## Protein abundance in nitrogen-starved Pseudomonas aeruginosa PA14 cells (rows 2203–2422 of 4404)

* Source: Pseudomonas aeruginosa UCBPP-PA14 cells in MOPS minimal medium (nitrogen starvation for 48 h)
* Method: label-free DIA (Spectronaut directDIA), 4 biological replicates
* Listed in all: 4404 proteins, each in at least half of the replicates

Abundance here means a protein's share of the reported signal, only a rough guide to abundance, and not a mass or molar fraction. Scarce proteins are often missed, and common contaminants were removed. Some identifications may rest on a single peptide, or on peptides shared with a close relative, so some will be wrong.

Sensor protein (narX): 27 ppm; HTH cro/C1-type domain-containing protein (PA14_24580): 27 ppm; Polyamine transport protein PotH (spuG): 27 ppm; NAD-capped RNA hydrolase NudC (nudC): 27 ppm; Putative membrane protein (PA14_08450): 27 ppm; Arginine/ornithine transport protein AotQ (aotQ): 27 ppm; D-lactate dehydrogenase (Fermentative) (ldhA): 27 ppm; General secretion pathway protein H (fimU): 27 ppm; Flotillin family protein (PA14_16180): 27 ppm; Transmembrane protein (PA14_04940): 27 ppm.
DUF1653 domain-containing protein (PA14_25100): 27 ppm; Peptidyl-prolyl cis-trans isomerase (slyD): 27 ppm; Flavin_Reduct domain-containing protein (PA14_43240): 27 ppm; Threonylcarbamoyl-AMP synthase (tsaC): 27 ppm; 5'-nucleotidase SurE (surE): 27 ppm; Glucokinase (glk): 27 ppm; Transcriptional regulator, LysR family (PA14_23700): 27 ppm; Putative alkylphosphonate uptake protein (phnA): 27 ppm; Probable transcriptional regulator (PA14_32700): 27 ppm; Fe-S assembly protein IscX (PA14_14810): 27 ppm.
DUF218 domain-containing protein (PA14_37780): 27 ppm; 7-methyl-GTP pyrophosphatase (maf-1): 27 ppm; Putative amino acid ABC transporter, permease protein (PA14_67040): 27 ppm; Putative nucleotidyltransferase (PA14_07790): 26 ppm; Putative phenazine biosynthesis protein, PhzF family (PA14_28280): 26 ppm; Putative transcriptional regulator, TetR family (PA14_03010): 26 ppm; Probable short-chain dehydrogenase (PA14_51090): 26 ppm; Putative membrane protein (PA14_07020): 26 ppm; Probable dicarboxylate transporter (PA14_68280): 26 ppm; Flagellar motor switch protein FliG (fliG): 26 ppm.
Flavohemoprotein (fhp): 26 ppm; Single-stranded-DNA-specific exonuclease RecJ (recJ): 26 ppm; OmpA-like domain-containing protein (PA14_00925): 26 ppm; Putative oxidoreductase, molybdopterin-binding (PA14_18640): 26 ppm; Possible LysR family transcription regulator (PA14_10090): 26 ppm; Putative heptose kinase WapQ (wapQ): 26 ppm; PPK2 domain-containing protein (PA14_01730): 26 ppm; AMP nucleosidase (PA14_10730): 26 ppm; ThiF domain-containing protein (PA14_49350): 26 ppm; Non-specific serine/threonine protein kinase (ppkA): 26 ppm.
YjiS-like domain-containing protein (PA14_71900): 26 ppm; Polyamine transport protein PotI (spuH): 26 ppm; PQQ-linked alcohol dehydrogenase (exaA): 26 ppm; Putative transcriptional regulator, LysR family (PA14_40550): 26 ppm; Transcription elongation factor GreB (greB): 25 ppm; Zn_protease domain-containing protein (PA14_68640): 25 ppm; CheW-like domain-containing protein (wspB): 25 ppm; ATP-dependent DNA helicase RecG (recG): 25 ppm; Two-component response regulator CreB (creB): 25 ppm; Putative hydrolase (PA14_37530): 25 ppm.
Putative protease (PA14_31840): 25 ppm; Putative transcriptional regulator, ArsR family (PA14_07110): 25 ppm; Putative glycerol kinase (PA14_24960): 25 ppm; MmcQ/YjbR family DNA-binding protein (PA14_38710): 25 ppm; Putative activator of alkane oxidation (pra): 25 ppm; PqsC (pqsC): 25 ppm; Putative transcriptional regulator (PA14_40150): 25 ppm; Phosphoenolpyruvate--protein phosphotransferase (nagF): 25 ppm; MliC domain-containing protein (PA14_07210): 25 ppm; Putative lysophospholipase (PA14_04030): 25 ppm.
Secreted protein (PA14_61440): 25 ppm; Putative redox protein (PA14_08380): 25 ppm; Putative long-chain-fatty-acid-CoA ligase (PA14_14060): 24 ppm; AAA family ATPase (PA14_16190): 24 ppm; Type VI secretion system baseplate subunit TssK (PA14_34100): 24 ppm; Putative NAD dependent epimerase/dehydratase (orfM): 24 ppm; Uncharacterized protein (PA14_50930): 24 ppm; Putative transcriptional regulator, TetR family (PA14_44980): 24 ppm; Putative acyltransferase (elaA): 24 ppm; TIGR03862 family flavoprotein (PA14_12770): 24 ppm.
DUF924 domain-containing protein (PA14_67470): 24 ppm; Putative membrane protein (mexG): 24 ppm; Two-component response regulator (pmrA): 24 ppm; Phosphoribosyl-AMP cyclohydrolase (hisI): 24 ppm; Putative periplasmic inhibitor/zinc-resistance associated protein (PA14_22740): 24 ppm; Putative transciptional regulator (PA14_05660): 24 ppm; tRNA sulfurtransferase (thiI): 24 ppm; UPF0246 protein PA14_18590 (PA14_18590): 24 ppm; Ribose ABC transporter, ATP-binding protein (rbsA): 24 ppm; Putative mechanosensitive ion channel family protein (PA14_65040): 24 ppm.
Chromosome partitioning related protein (PA14_58910): 24 ppm; Putative transcriptional regulator (PA14_01500): 24 ppm; DUF1161 domain-containing protein (PA14_00720): 24 ppm; Putative transcriptional regulator, LysR family (yeiE): 24 ppm; Alkyl hydroperoxide reductase C (PA14_53300): 24 ppm; Putative mMagnesium chelatase, subunit ChlI (PA14_25990): 24 ppm; Rho_N domain-containing protein (PA14_64490): 24 ppm; 4HBT domain-containing protein (ybgC): 24 ppm; Probable ATP-binding/permease fusion ABC transport (PA14_49970): 24 ppm; Transcriptional regulator AguR (aguR): 24 ppm.
DNA-binding protein (PA14_49020): 24 ppm; Uncharacterized protein (PA14_49920): 24 ppm; Putative lysophospholipas (PA14_31720): 23 ppm; Tryptophan 2,3-dioxygenase (kynA): 23 ppm; Putative sodium/hydrogen exchanger (PA14_16030): 23 ppm; STAS domain-containing protein (PA14_57830): 23 ppm; Putative transcriptional regulator (PA14_29060): 23 ppm; Putative flavin-dependent oxidoreductase (PA14_32520): 23 ppm; YaeQ family protein (PA14_16210): 23 ppm; Putative transcriptional regulator, AraC family (PA14_29180): 23 ppm.
Gamma-carboxymuconolactone decarboxylase (pcaC): 23 ppm; Putative hydroxypyruvate isomerase (hyi): 23 ppm; Alkaline phosphatase family protein (PA14_38010): 23 ppm; Putative hydrolase (PA14_43540): 23 ppm; Putative 3-methyladenine DNA glycosylase (PA14_11970): 23 ppm; Possible sugar nucleotidyltransferase (PA14_50310): 23 ppm; 5-methyltetrahydropteroyltriglutamate--homocysteine methyltransferase (metE): 23 ppm; Putative cell division protein (PA14_66760): 23 ppm; 3-carboxy-cis,cis-muconate cycloisomerase (pcaB): 23 ppm; META domain-containing protein (PA14_52290): 23 ppm.
Putative short-chain fatty acid transporter (PA14_38610): 23 ppm; Putative lipase (PA14_43630): 23 ppm; Uncharacterized protein (PA14_28440): 23 ppm; Putative hydrolase (PA14_06480): 23 ppm; Putative transcriptional regulator (PA14_13150): 23 ppm; Protein translocase subunit SecE (secE): 23 ppm; Flagellar hook-associated protein type 3 FlgL (flgL): 23 ppm; Putative malonate utilization transcriptional regulator (PA14_02650): 23 ppm; ECF sigma factor SigX (sigX): 23 ppm; DNA polymerase III subunit delta (holA): 23 ppm.
Class I SAM-dependent methyltransferase (PA14_50890): 23 ppm; Thioredoxin-like_fold domain-containing protein (PA14_52080): 23 ppm; DUF469 domain-containing protein (PA14_40690): 23 ppm; DUF2797 domain-containing protein (PA14_24260): 23 ppm; Putative dehydrogenase (PA14_06980): 23 ppm; Class I SAM-dependent methyltransferase (PA14_72030): 23 ppm; Heat shock protein 15 (hslR): 23 ppm; Lon N-terminal domain-containing protein (PA14_11940): 23 ppm; Putative NADH:flavin oxidoreductase (PA14_65940): 23 ppm; 5-formyltetrahydrofolate cyclo-ligase (PA14_69040): 23 ppm.
Putative plasmid stablization protein (PA14_60050): 23 ppm; Cyclic nucleotide-binding domain-containing protein (PA14_62260): 22 ppm; Putative N-hydroxyarylamine O-acetyltransferase (PA14_63830): 22 ppm; L-threonine dehydratase (ilvA2): 22 ppm; Urease subunit beta (ureB): 22 ppm; Putative binding protein component of ABC transporter (PA14_36200): 22 ppm; PET hydrolase/cutinase-like domain-containing protein (PA14_16100): 22 ppm; DUF5629 domain-containing protein (PA14_15020): 22 ppm; Putative transcriptional regulator (amrR): 22 ppm; Histidine kinase (creC): 22 ppm.
Putative transcriptional regulator (PA14_03780): 22 ppm; UDP-N-acetylenolpyruvoylglucosamine reductase (murB): 22 ppm; Putative two-component response regulator (PA14_46990): 22 ppm; Peptidase M48, Ste24p (PA14_35030): 22 ppm; PlsC domain-containing protein (PA14_53490): 22 ppm; DUF72 domain-containing protein (PA14_36670): 22 ppm; Uncharacterized protein (ylbA): 22 ppm; Ribosomal RNA small subunit methyltransferase E (PA14_66990): 22 ppm; Iron-sulfur cluster insertion protein ErpA (erpA): 22 ppm; Putative xanthine dehydrogenase accessory factor X (PA14_61120): 22 ppm.
R2K_3 domain-containing protein (PA14_49540): 22 ppm; Putative transcriptional regulator (PA14_04270): 21 ppm; DUF4065 domain-containing protein (PA14_03163): 21 ppm; Putative two-component response regulator (PA14_46360): 21 ppm; Recombination protein RecR (recR): 21 ppm; Sigma factor PvdS (pvdS): 21 ppm; Putative exported protein (PA14_29820): 21 ppm; Putatitve transcriptional regulator (PA14_04160): 21 ppm; HutD family protein (PA14_67410): 21 ppm; Putative pre-16S rRNA nuclease (PA14_05280): 21 ppm.
Putative two-component response regulator (PA14_55810): 21 ppm; Putative racemase (PA14_11580): 21 ppm; Lactamase_B domain-containing protein (PA14_12530): 21 ppm; Putative MerR-family transcriptional regulator (PA14_21070): 21 ppm; Putative transcriptional regulator, LysR family (PA14_01640): 21 ppm; Xanthine dehydrogenase (xdhB): 21 ppm; Zn_protease domain-containing protein (PA14_05970): 21 ppm; Putative transcriptional regulator, GntR family (pdhR): 21 ppm; Putative cytochrome c protein (PA14_42120): 21 ppm; O-antigen chain length regulator (wzz): 21 ppm.
Carboxy-S-adenosyl-L-methionine synthase (cmoA): 21 ppm; phosphoserine phosphatase (PA14_50320): 21 ppm; AB hydrolase-1 domain-containing protein (PA14_40100): 21 ppm; Putative two-component response regulator (PA14_26970): 21 ppm; Putative permease (PA14_11290): 21 ppm; S4 domain-containing protein (PA14_50030): 21 ppm; Putative von Willebrand factor type A domain (PA14_24400): 21 ppm; Putative transcriptional regulator, LysR family (PA14_37140): 21 ppm; Putative transcriptional regulator, LuxR family (PA14_17720): 21 ppm; Ubiquinone biosynthesis accessory factor UbiK (ubiK): 21 ppm.
Putative tonB domain protein (PA14_05300): 21 ppm; Secreted protein Hcp (hcpA): 21 ppm; Transcriptional regulator GntR (gntR): 21 ppm; Dehydrogenase (PA14_27710): 21 ppm; Uroporphyrinogen-III synthase (hemD): 21 ppm; Putative Antibiotic biosynthesis monooxygenase (PA14_18180): 21 ppm; Putative ferredoxin reductase (PA14_56260): 21 ppm; Putative permease of ABC sugar transporter (gltF): 21 ppm; PhzF family phenazine biosynthesis protein (PA14_62410): 21 ppm; MOSC domain-containing protein (PA14_64470): 21 ppm.
Ribosomal RNA small subunit methyltransferase J (rsmJ): 21 ppm; Putative transcriptional regulator (PA14_21850): 20 ppm; Putative solute-binding protein (PA14_41110): 20 ppm; Probable transcriptional regulator (PA14_49640): 20 ppm; Bifunctional (P)ppGpp synthetase/guanosine-3',5'-bis(Diphosphate) 3'-pyrophosphohydrolase (PA14_05600): 20 ppm; tRNA 5-carboxymethoxyuridine methyltransferase (smtA): 20 ppm; S-adenosylmethionine:tRNA ribosyltransferase-isomerase (queA): 20 ppm; Transmembrane protein (ampE): 20 ppm; Putative transcriptional regulator, GntR (yjiR): 20 ppm; Putative transcriptional regulator, AraC family (PA14_30620): 20 ppm.
Putative two-component response regulator (PA14_29730): 20 ppm; Deoxycytidine triphosphate deaminase (dtd): 20 ppm; Uncharacterized protein (PA14_03166): 20 ppm; Putative plasmid stabilisation system protein (PA14_01510): 20 ppm; Putative transcriptional regulator (PA14_26570): 20 ppm; Phosphate acyltransferase (plsX): 20 ppm; Phosphotransferase system, HPr-related protein (PA14_40300): 20 ppm; Imm52 domain-containing protein (PA14_13350): 20 ppm; Putative transferase (PA14_54830): 20 ppm; Putative lipoprotein NlpD (nlpD): 20 ppm.
Transcriptional regulator (PA14_14000): 20 ppm; Putative thioesterase (PA14_27910): 20 ppm; Putative NUDIX hydrolase (PA14_15860): 20 ppm; Putative transcriptional regulator, MerR family (PA14_61620): 20 ppm; Putative binding protein component of ABC maltose/mannitol transporter (mtlE): 20 ppm; Putative permease of ABC branched chain amino acid transporter (braD): 20 ppm; Putative putative Na(+)/H(+) exchanger protein (yjcE): 20 ppm; Putative gamma-glutamyltranspeptidase (PA14_02050): 20 ppm; PALP domain-containing protein (PA14_53260): 20 ppm; Putative lipoprotein (PA14_11370): 20 ppm.